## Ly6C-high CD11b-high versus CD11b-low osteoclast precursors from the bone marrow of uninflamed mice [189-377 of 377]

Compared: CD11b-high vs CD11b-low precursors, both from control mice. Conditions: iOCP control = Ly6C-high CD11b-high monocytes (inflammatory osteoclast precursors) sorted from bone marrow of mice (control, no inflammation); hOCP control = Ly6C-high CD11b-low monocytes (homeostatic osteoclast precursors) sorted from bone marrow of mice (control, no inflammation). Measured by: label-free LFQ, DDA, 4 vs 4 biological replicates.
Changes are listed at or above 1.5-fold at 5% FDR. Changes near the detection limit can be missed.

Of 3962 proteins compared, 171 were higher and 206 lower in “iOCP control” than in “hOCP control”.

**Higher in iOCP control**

| gene | accession | protein | fold |
| --- | --- | --- | --- |
| Ctsa | P16675 | Lysosomal protective protein | 1.7-fold |
| Apobr | Q8VBT6 | Apolipoprotein B receptor | 1.7-fold |
| Mgst1 | Q91VS7 | Microsomal glutathione S-transferase 1 | 1.7-fold |
| Ctsc | P97821 | Dipeptidyl peptidase 1 | 1.7-fold |
| Adgre5 | Q9Z0M6 | Adhesion G protein-coupled receptor E5 | 1.7-fold |
| Ceacam1 | P31809 | Cell adhesion molecule CEACAM1 | 1.7-fold |
| Pygl | Q9ET01 | Glycogen phosphorylase, liver form | 1.7-fold |
| Tpd52 | Q62393 | Tumor protein D52 | 1.7-fold |
| Gvin1 | Q80SU7 | Interferon-induced very large GTPase 1 | 1.7-fold |
| Lypla1 | P97823 | Acyl-protein thioesterase 1 | 1.7-fold |
| Clta | O08585 | Clathrin light chain A | 1.7-fold |
| Atp1a3 | Q6PIC6 | Sodium/potassium-transporting ATPase subunit alpha-3 | 1.7-fold |
| Capn2 | O08529 | Calpain-2 catalytic subunit | 1.7-fold |
| Ptpn18 | Q61152 | Tyrosine-protein phosphatase non-receptor type 18 | 1.7-fold |
| Ptms | Q9D0J8 | Parathymosin | 1.7-fold |
| Snap23 | O09044 | Synaptosomal-associated protein 23 | 1.6-fold |
| Chil3 | O35744 | Chitinase-like protein 3 | 1.6-fold |
| Ccr2 | P51683 | C-C chemokine receptor type 2 | 1.6-fold |
| Myl6 | Q60605 | Myosin light polypeptide 6 | 1.6-fold |
| Atp5pf | P97450 | ATP synthase peripheral stalk subunit F6, mitochondrial | 1.6-fold |
| Scarb2 | O35114 | Lysosome membrane protein 2 | 1.6-fold |
| Atp6v0c | P63082 | V-type proton ATPase 16 kDa proteolipid subunit c | 1.6-fold |
| Fuom | Q8R2K1 | Fucose mutarotase | 1.6-fold |
| Padi2 | Q08642 | Protein-arginine deiminase type-2 | 1.6-fold |
| Vav2 | Q60992 | Guanine nucleotide exchange factor VAV2 | 1.6-fold |
| Svil | Q8K4L3 | Supervillin | 1.6-fold |
| Setd1a | E9PYH6 | Histone-lysine N-methyltransferase SETD1A | 1.6-fold |
| Ifngr1 | P15261 | Interferon gamma receptor 1 | 1.6-fold |
| Tlr9 | Q9EQU3 | Toll-like receptor 9 | 1.6-fold |
| Hck | P08103 | Tyrosine-protein kinase HCK | 1.6-fold |
| Arhgap25 | Q8BYW1 | Rho GTPase-activating protein 25 | 1.6-fold |
| Plxnb2 | B2RXS4 | Plexin-B2 | 1.6-fold |
| Cd2ap | Q9JLQ0 | CD2-associated protein | 1.6-fold |
| Jpt1 | P97825 | Jupiter microtubule associated homolog 1 | 1.6-fold |
| Cox5a | P12787 | Cytochrome c oxidase subunit 5A, mitochondrial | 1.6-fold |
| Ube2g2 | P60605 | Ubiquitin-conjugating enzyme E2 G2 | 1.6-fold |
| Rap2b | P61226 | Ras-related protein Rap-2b | 1.6-fold |
| Selenot | P62342 | Thioredoxin reductase-like selenoprotein T | 1.6-fold |
| Tlr13 | Q6R5N8 | Toll-like receptor 13 | 1.6-fold |
| Nmi | O35309 | N-myc-interactor | 1.6-fold |
| Xdh | Q00519 | Xanthine dehydrogenase/oxidase | 1.6-fold |
| Synj1 | Q8CHC4 | Synaptojanin-1 | 1.6-fold |
| Dbi | P31786 | Acyl-CoA-binding protein | 1.6-fold |
| Anxa2 | P07356 | Annexin A2 | 1.6-fold |
| Ifitm3 | Q9CQW9 | Interferon-induced transmembrane protein 3 | 1.6-fold |
| Slc15a4 | Q91W98 | Solute carrier family 15 member 4 | 1.6-fold |
| Fhip2a | Q8CDM8 | FHF complex subunit HOOK interacting protein 2A | 1.6-fold |
| Stat1 | P42225 | Signal transducer and activator of transcription 1 | 1.6-fold |
| Glrx | Q9QUH0 | Glutaredoxin-1 | 1.6-fold |
| Eif4ebp2 | P70445 | Eukaryotic translation initiation factor 4E-binding protein 2 | 1.6-fold |
| Ncf2 | O70145 | Neutrophil cytosol factor 2 | 1.6-fold |
| Dusp3 | Q9D7X3 | Dual specificity protein phosphatase 3 | 1.6-fold |
| Actbl2 | Q8BFZ3 | Beta-actin-like protein 2 | 1.6-fold |
| Ptpre | P49446 | Receptor-type tyrosine-protein phosphatase epsilon | 1.6-fold |
| Cotl1 | Q9CQI6 | Coactosin-like protein | 1.6-fold |
| Irf5 | P56477 | Interferon regulatory factor 5 | 1.6-fold |
| Pld4 | Q8BG07 | 5'-3' exonuclease PLD4 | 1.6-fold |
| Ighg2c | P01864 | Ig gamma-2A chain C region secreted form | 1.6-fold |
| Ndufb1 | P0DN34 | NADH dehydrogenase [ubiquinone] 1 beta subcomplex subunit 1 | 1.6-fold |
| Skap2 | Q3UND0 | Src kinase-associated phosphoprotein 2 | 1.5-fold |
| Orai1 | Q8BWG9 | Calcium release-activated calcium channel protein 1 | 1.5-fold |
| Rigi | Q6Q899 | Antiviral innate immune response receptor RIG-I | 1.5-fold |
| Sp100 | O35892 | Nuclear autoantigen Sp-100 | 1.5-fold |
| Myl1/Myl3 | P05977 | Myosin light chain 1/3, skeletal muscle isoform | 1.5-fold |
| Cyp4f3 | Q99N16 | Cytochrome P450 4F3 | 1.5-fold |
| Hip1 | Q8VD75 | Huntingtin-interacting protein 1 | 1.5-fold |
| Skp1 | Q9WTX5 | S-phase kinase-associated protein 1 | 1.5-fold |
| Fxyd5 | P97808 | FXYD domain-containing ion transport regulator 5 | 1.5-fold |
| Bin2 | D3Z6Q9 | Bridging integrator 2 | 1.5-fold |
| Blvrb | Q923D2 | Flavin reductase (NADPH) | 1.5-fold |
| Sqor | Q9R112 | Sulfide:quinone oxidoreductase, mitochondrial | 1.5-fold |
| Cdc26 | Q99JP4 | Anaphase-promoting complex subunit CDC26 | 1.5-fold |
| Rp2 | Q9EPK2 | Protein XRP2 | 1.5-fold |
| Vasp | P70460 | Vasodilator-stimulated phosphoprotein | 1.5-fold |
| H1-0 | P10922 | Histone H1.0 | 1.5-fold |
| Evl | P70429 | Ena/VASP-like protein | 1.5-fold |
| Hexb | P20060 | Beta-hexosaminidase subunit beta | 1.5-fold |
| Ptpn1 | P35821 | Tyrosine-protein phosphatase non-receptor type 1 | 1.5-fold |
| Zyx | Q62523 | Zyxin | 1.5-fold |
| Vamp8 | O70404 | Vesicle-associated membrane protein 8 | 1.5-fold |
| Spg7 | Q3ULF4 | Mitochondrial inner membrane m-AAA protease component paraplegin | 1.5-fold |
| Tnfaip8l2 | Q9D8Y7 | Tumor necrosis factor alpha-induced protein 8-like protein 2 | 1.5-fold |
| Asah1 | Q9WV54 | Acid ceramidase | 1.5-fold |
| Wtap | Q9ER69 | Pre-mRNA-splicing regulator WTAP | 1.5-fold |
| Ikbkb | O88351 | Inhibitor of nuclear factor kappa-B kinase subunit beta | 1.5-fold |
| Hpcal1 | P62748 | Hippocalcin-like protein 1 | 1.5-fold |
| Ndrg1 | Q62433 | Protein NDRG1 | 1.5-fold |
| Pip4k2a | O70172 | Phosphatidylinositol 5-phosphate 4-kinase type-2 alpha | 1.5-fold |
| Pgls | Q9CQ60 | 6-phosphogluconolactonase | 1.5-fold |
| Kctd12b | Q8C7J6 | Potassium channel tetramerisation domain containing 12b | 1.5-fold |

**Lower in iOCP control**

| gene name | accession | description | fold |
| --- | --- | --- | --- |
| Aurkb | O70126 | Aurora kinase B | 1.8-fold |
| Wdr3 | Q8BHB4 | WD repeat-containing protein 3 | 1.8-fold |
| Gemin2 | Q9CQQ4 | Gem-associated protein 2 | 1.8-fold |
| Anln | Q8K298 | Anillin | 1.8-fold |
| Crocc2 | F6XLV1 | Ciliary rootlet coiled-coil protein 2 | 1.8-fold |
| Yars2 | Q8BYL4 | Tyrosine--tRNA ligase, mitochondrial | 1.8-fold |
| Heatr1 | G3X9B1 | HEAT repeat-containing protein 1 | 1.8-fold |
| Hirip3 | Q8BLH7 | HIRA-interacting protein 3 | 1.8-fold |
| Pwp2 | Q8BU03 | Periodic tryptophan protein 2 homolog | 1.8-fold |
| Tacc3 | Q9JJ11 | Transforming acidic coiled-coil-containing protein 3 | 1.8-fold |
| Ngdn | Q9DB96 | Neuroguidin | 1.7-fold |
| Bop1 | P97452 | Ribosome biogenesis protein BOP1 | 1.7-fold |
| Ddx52 | Q8K301 | Probable ATP-dependent RNA helicase DDX52 | 1.7-fold |
| Ehmt1 | Q5DW34 | Histone-lysine N-methyltransferase EHMT1 | 1.7-fold |
| Clpx | Q9JHS4 | ATP-dependent clpX-like chaperone, mitochondrial | 1.7-fold |
| Nat10 | Q8K224 | RNA cytidine acetyltransferase | 1.7-fold |
| Aebp2 | Q9Z248 | Zinc finger protein AEBP2 | 1.7-fold |
| Stk11ip | Q3TAA7 | Serine/threonine-protein kinase 11-interacting protein | 1.7-fold |
| Kpna4 | O35343 | Importin subunit alpha-3 | 1.7-fold |
| Heatr5a | Q5PRF0 | HEAT repeat-containing protein 5A | 1.7-fold |
| Cpq | Q9WVJ3 | Carboxypeptidase Q | 1.7-fold |
| Wrn | O09053 | Bifunctional 3'-5' exonuclease/ATP-dependent helicase WRN | 1.7-fold |
| Llph | Q9D945 | Protein LLP homolog | 1.7-fold |
| Tbl3 | Q8C4J7 | Transducin beta-like protein 3 | 1.7-fold |
| Heatr3 | Q8BQM4 | HEAT repeat-containing protein 3 | 1.7-fold |
| Ezh2 | Q61188 | Histone-lysine N-methyltransferase EZH2 | 1.7-fold |
| Trmt1l | A2RSY6 | tRNA (guanine(27)-N(2))-dimethyltransferase | 1.7-fold |
| Utp14a | Q640M1 | U3 small nucleolar RNA-associated protein 14 homolog A | 1.7-fold |
| Nop2 | Q922K7 | 28S rRNA (cytosine-C(5))-methyltransferase | 1.7-fold |
| Ppat | Q8CIH9 | Amidophosphoribosyltransferase | 1.7-fold |
| Pus7 | Q91VU7 | Pseudouridylate synthase 7 homolog | 1.7-fold |
| Ifrd2 | Q9D8U0 | Interferon-related developmental regulator 2 | 1.6-fold |
| Dhx29 | Q6PGC1 | ATP-dependent RNA helicase DHX29 | 1.6-fold |
| Smyd5 | Q3TYX3 | Protein-lysine N-trimethyltransferase SMYD5 | 1.6-fold |
| Ythdf2 | Q91YT7 | YTH domain-containing family protein 2 | 1.6-fold |
| Tex10 | Q3URQ0 | Testis-expressed protein 10 | 1.6-fold |
| Utp20 | Q5XG71 | Small subunit processome component 20 homolog | 1.6-fold |
| Naa40 | Q8VE10 | N-alpha-acetyltransferase 40 | 1.6-fold |
| Shq1 | Q7TMX5 | Protein SHQ1 homolog | 1.6-fold |
| Pdcd11 | Q6NS46 | Protein RRP5 homolog | 1.6-fold |
| Agpat5 | Q9D1E8 | 1-acyl-sn-glycerol-3-phosphate acyltransferase epsilon | 1.6-fold |
| Nedd1 | P33215 | Protein NEDD1 | 1.6-fold |
| Nsmaf | O35242 | Protein FAN | 1.6-fold |
| Hat1 | Q8BY71 | Histone acetyltransferase type B catalytic subunit | 1.6-fold |
| Ankrd17 | Q99NH0 | Ankyrin repeat domain-containing protein 17 | 1.6-fold |
| Arid2 | E9Q7E2 | AT-rich interactive domain-containing protein 2 | 1.6-fold |
| Thada | A8C756 | tRNA (32-2'-O)-methyltransferase regulator THADA | 1.6-fold |
| Cngb1 | E1AZ71 | Cyclic nucleotide-gated channel beta-1 | 1.6-fold |
| Suz12 | Q80U70 | Polycomb protein Suz12 | 1.6-fold |
| Wls | Q6DID7 | Protein wntless homolog | 1.6-fold |
| Mrps31 | Q61733 | Small ribosomal subunit protein mS31 | 1.6-fold |
| Polr3a | B2RXC6 | DNA-directed RNA polymerase | 1.6-fold |
| Arfgef2 | A2A5R2 | Brefeldin A-inhibited guanine nucleotide-exchange protein 2 | 1.6-fold |
| Mrpl46 | Q9EQI8 | Large ribosomal subunit protein mL46 | 1.6-fold |
| Asns | Q61024 | Asparagine synthetase [glutamine-hydrolyzing] | 1.6-fold |
| Usp25 | P57080 | Ubiquitin carboxyl-terminal hydrolase 25 | 1.6-fold |
| Ftsj3 | Q9DBE9 | pre-rRNA 2'-O-ribose RNA methyltransferase FTSJ3 | 1.6-fold |
| Eif1/Eif1b | P48024 | Eukaryotic translation initiation factor 1 | 1.6-fold |
| Sec24d | Q6NXL1 | SEC24 homolog D, COPII coat complex component | 1.6-fold |
| Stub1 | Q9WUD1 | E3 ubiquitin-protein ligase CHIP | 1.6-fold |
| Psmg1 | Q9JK23 | Proteasome assembly chaperone 1 | 1.6-fold |
| Irf2bp2 | E9Q1P8 | Interferon regulatory factor 2-binding protein 2 | 1.6-fold |
| Trap1 | Q9CQN1 | Heat shock protein 75 kDa, mitochondrial | 1.6-fold |
| Atad5 | Q4QY64 | ATPase family AAA domain-containing protein 5 | 1.6-fold |
| Gatm | Q9D964 | Glycine amidinotransferase, mitochondrial | 1.6-fold |
| Nolc1 | E9Q5C9 | Nucleolar and coiled-body phosphoprotein 1 | 1.6-fold |
| Nusap1 | Q9ERH4 | Nucleolar and spindle-associated protein 1 | 1.6-fold |
| Mrps30 | Q9D0G0 | Large ribosomal subunit protein mL65 | 1.6-fold |
| Dap3 | Q9ER88 | Small ribosomal subunit protein mS29 | 1.6-fold |
| Nxn | P97346 | Nucleoredoxin | 1.6-fold |
| Ubap2 | Q91VX2 | Ubiquitin-associated protein 2 | 1.5-fold |
| Cdk1 | P11440 | Cyclin-dependent kinase 1 | 1.5-fold |
| Zc3h14 | Q8BJ05 | Zinc finger CCCH domain-containing protein 14 | 1.5-fold |
| Orc2 | Q60862 | Origin recognition complex subunit 2 | 1.5-fold |
| Kntc1 | Q8C3Y4 | Kinetochore-associated protein 1 | 1.5-fold |
| Man1a1 | P45700 | Mannosyl-oligosaccharide 1,2-alpha-mannosidase IA | 1.5-fold |
| Ech1 | O35459 | Delta(3,5)-Delta(2,4)-dienoyl-CoA isomerase, mitochondrial | 1.5-fold |
| Nom1 | Q3UFM5 | Nucleolar MIF4G domain-containing protein 1 | 1.5-fold |
| Ccdc86 | Q9JJ89 | Coiled-coil domain-containing protein 86 | 1.5-fold |
| Cpsf2 | O35218 | Cleavage and polyadenylation specificity factor subunit 2 | 1.5-fold |
| Mrpl19 | Q9D338 | Large ribosomal subunit protein bL19m | 1.5-fold |
| Ddx50 | Q99MJ9 | ATP-dependent RNA helicase DDX50 | 1.5-fold |
| Haus6 | Q6NV99 | HAUS augmin-like complex, subunit 6 | 1.5-fold |
| Cog8 | Q9JJA2 | Conserved oligomeric Golgi complex subunit 8 | 1.5-fold |
| Yy1 | Q00899 | Transcriptional repressor protein YY1 | 1.5-fold |
| Mrpl48 | Q8JZS9 | Large ribosomal subunit protein mL48 | 1.5-fold |
| Ccnh | Q61458 | Cyclin-H | 1.5-fold |
| Pole3 | Q9JKP7 | DNA polymerase epsilon subunit 3 | 1.5-fold |
| Gtf2i | Q9ESZ8 | General transcription factor II-I | 1.5-fold |
| Wiz | O88286 | Protein Wiz | 1.5-fold |
| Cit | P49025 | Citron Rho-interacting kinase | 1.5-fold |
| Cebpd | Q00322 | CCAAT/enhancer-binding protein delta | 1.5-fold |
| Wdr12 | Q9JJA4 | Ribosome biogenesis protein WDR12 | 1.5-fold |
| Carm1 | Q9WVG6 | Histone-arginine methyltransferase CARM1 | 1.5-fold |
| Grwd1 | Q810D6 | Glutamate-rich WD repeat-containing protein 1 | 1.5-fold |
| Slc1a5 | P51912 | Neutral amino acid transporter B(0) | 1.5-fold |
| Ptpmt1 | Q66GT5 | Phosphatidylglycerophosphatase and protein-tyrosine phosphatase 1 | 1.5-fold |
| Khnyn | Q80U38 | Protein KHNYN | 1.5-fold |
| Nip7 | Q9CXK8 | 60S ribosome subunit biogenesis protein NIP7 homolog | 1.5-fold |